Ip6k1 (Inositol hexakisphosphate kinase 1) in Mus musculus

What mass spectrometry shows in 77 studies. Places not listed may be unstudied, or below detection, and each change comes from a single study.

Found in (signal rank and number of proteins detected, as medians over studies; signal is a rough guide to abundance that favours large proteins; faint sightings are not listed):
- reticulocytes; no. 1500 of 2500 (1 study)
- MIN6 cells; no. 3000 of 8300 (1 study)
- ML-1 cells; no. 2800 of 7000 (1 study)
- striatum; no. 3500 of 7700 (2 studies, 3000 to 4000)
- hippocampal neurons; no. 3500 of 7300 (2 studies, 3200 to 3700)
- hippocampus; no. 3500 of 7300 (7 studies, 1800 to 5800)
- B cells; no. 3600 of 7500 (1 study)
- cultured hippocampal neurons; no. 2800 of 4400 (1 study)
- Th2 cells; no. 3600 of 7200 (1 study)
- testis; no. 4100 of 8400 (3 studies, 3900 to 7000)
- cerebellum; no. 3600 of 6600 (3 studies, 3500 to 4800)
- retina; no. 4000 of 7500 (2 studies, 3700 to 4400)
- forebrain excitatory neurons; no. 3200 of 4700 (1 study)
- cerebral cortex; no. 4000 of 6800 (3 studies, 3700 to 4500)
- dorsal root ganglion; no. 4500 of 8800 (2 studies, 4000 to 5100)
- subcutaneous adipose tissue; no. 4600 of 8700 (1 study)
- primary neurons; no. 4800 of 9200 (1 study)
- cortical neurons; no. 4400 of 7700 (2 studies, 3500 to 5300)
- thalamus; no. 4700 of 8800 (1 study)
- brain; no. 4000 of 6000 (16 studies, middle half 3600 to 4100)
- hypothalamus; no. 4200 of 6600 (2 studies, 4100 to 4300)
- γδT17 cells; no. 4100 of 6100 (1 study)
- visceral adipose tissue; no. 4900 of 8700 (1 study)
- lung; no. 4300 of 6600 (1 study)
- embryonic fibroblasts; no. 4900 of 8300 (2 studies, 4800 to 5000)
- cortex; no. 4500 of 6700 (1 study)
- brown adipose tissue; no. 4900 of 7900 (1 study)
- prefrontal cortex; no. 4500 of 6400 (1 study)
- anterior presomitic mesoderm; no. 4900 of 7500 (1 study)
- somites; no. 5100 of 7500 (1 study)
- B16-F10 cells; no. 5000 of 7400 (1 study)
- posterior presomitic mesoderm; no. 5100 of 7400 (1 study)
- liver; no. 5200 of 7900 (9 studies, middle half 4700 to 5700)
- kidney; no. 5600 of 8700 (2 studies, 4600 to 6700)
- glomeruli; no. 6200 of 9700 (1 study)

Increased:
- activated vs naive, in primary B cells from mouse lymph nodes: 3.1× (n=3)
- LPS and IL-4 (24 h) vs naive, in CD19+ B cells sorted from lymph nodes of adult C57BL/6 mice: 2.5× (n=3)
- Compound 27 Elovl1 inhibitor (7 days) vs vehicle, in membrane fraction of bone marrow cells from INR leukemic mice co-cultured with bone marrow endothelial cells: 1.5× (n=3)
- round spermatids vs late diplotene spermatocytes, in sorted male germ cells from mouse testis: 1.9× (n=3)

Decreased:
- 4 weeks vs 1 week of age, in brain of C57BL/6J mice: 1.5× (n=9)
- IgE and IL-4 vs untreated, in cultured primary mouse mast cells: 1.8× (n=4)
- NHWD870 (4 mg/kg, 3 weeks) vs untreated, in testis of six-week-old male C57 mice: 1.5× (n=3)

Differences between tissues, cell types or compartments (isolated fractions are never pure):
- nucleus vs cytosol, in mouse neural stem cells: 1.9× lower (n=4)

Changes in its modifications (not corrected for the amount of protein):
- S127 phosphorylation (Q6PD10): TrkC D240A;D242A knock-in vs wild type, in cortex of 4-6 week-old mice: 1.4× lower (n=4)
- S139 phosphorylation (Q6PD10): high KCl (56 mM, 5 min) vs low KCl (5.6 mM, 5 min), in cultured hippocampal neurons from mouse embryos (DIV21): 1.4× higher (n=4)